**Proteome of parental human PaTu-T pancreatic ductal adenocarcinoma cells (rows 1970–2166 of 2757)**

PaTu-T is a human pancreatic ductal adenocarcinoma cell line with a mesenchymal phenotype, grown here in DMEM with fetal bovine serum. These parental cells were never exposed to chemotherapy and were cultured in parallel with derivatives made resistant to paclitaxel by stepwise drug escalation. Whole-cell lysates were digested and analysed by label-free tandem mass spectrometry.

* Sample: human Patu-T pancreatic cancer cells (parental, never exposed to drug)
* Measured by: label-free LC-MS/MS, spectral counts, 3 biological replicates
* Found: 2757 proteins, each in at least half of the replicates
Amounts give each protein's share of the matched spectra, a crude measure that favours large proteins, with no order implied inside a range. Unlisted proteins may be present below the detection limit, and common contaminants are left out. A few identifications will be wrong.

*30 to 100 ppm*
* ACSL1
* AGK
* ALDH4A1
* ANAPC1
* ASAP1
* ASPSCR1
* ASRGL1
* ATL2
* ATP1B3
* ATP2C1
* ATP5MG
* ATP6V0A1
* BID
* BTAF1
* C5orf22
* CARS2
* CCDC22
* CDC16
* CHD1
* CLPTM1L
* CNOT9
* COG4
* COPS7A
* COX6B1
* CPOX
* CTBP1
* CUL2
* CYFIP2
* DAGLB
* DARS2
* DCTPP1
* DDX50
* DHX29
* DNAJA3
* DRG2
* DST
* DTD1
* EIF1AD
* EIF2B2
* EIF2B5
* EIF4G3
* EMC3
* ENSA
* ERBIN
* ERCC6
* EXOSC4
* FAM114A2
* FAM50A
* FBXO30
* FNBP4
* FNTA
* GLB1
* GMPPA
* GNAI3
* GNL1
* GSDME
* GSK3B
* GSPT2
* GTF2F2
* GTF3C1
* HDDC2
* HEATR3
* HEXIM1
* HMCES
* HOOK3
* HS1BP3
* IDH2
* IKBKG
* IMPACT
* INF2
* ISY1
* ITGA5
* ITPR3
* LAMTOR1
* LZTFL1
* MACROD1
* MAP2K1
* MAP7D1
* MBD3
* MBNL1
* MEAK7
* MGME1
* MIF
* MMUT
* MOB4
* MPG
* MPHOSPH10
* MRPL22
* MRPL40
* MRPL46
* MRPL54
* MRPS11
* MRPS26
* MTPAP
* MYEF2
* NAPG
* NCSTN
* NDUFAF4
* NDUFS8
* NEDD4
* NFU1
* NIP7
* NMI
* NOC4L
* NOL7
* NOL9
* NOP9
* NR2C2AP
* NRAS
* NSD3
* ORC4
* OTUD6B
* PAK1IP1
* PAPSS2
* PBK
* PCLAF
* PDPR
* PDXK
* PLBD1
* PMPCA
* PODXL
* POGLUT1
* POLA2
* POLD1
* POLE3
* POU2F1
* PPFIA1
* PPIL1
* PPP2R5D
* PQBP1
* PRIM2
* PRP4K
* PRPS2
* PTPN1
* RAB3GAP1
* RAI14
* RAP1GDS1
* RBX1
* RGS10
* RING1
* RIOX2
* RPA3
* RPF2
* RPIA
* RPL26
* RPL31
* RPL38
* RPL7L1
* SAAL1
* SCYL2
* SEC62
* SF3A2
* SH3KBP1
* SLC16A1
* SLC7A1/SLC7A2
* SNRPGP15/SNRPG
* SNU13
* SQOR
* SREK1
* SRSF3
* SRSF4
* STK10
* STX4
* STX5
* TAF10
* TAP1
* TBC1D15
* TBC1D9B
* TBCE
* TCEAL3
* TCERG1
* TFCP2
* THOC1
* TMCO1
* TMX2
* TMX3
* TRAM1
* TRIR
* TRMT10C
* TRNT1
* UBE2G1
* UBR5
* UBR7
* UNC45A
* UPF2
* VPS29
* WASH6P
* WBP11
* WBP2
* WDR44
* WDR6
* WDR70
* XAB2
* XRCC4
* YWHAG
* ZNF622
* ZRANB2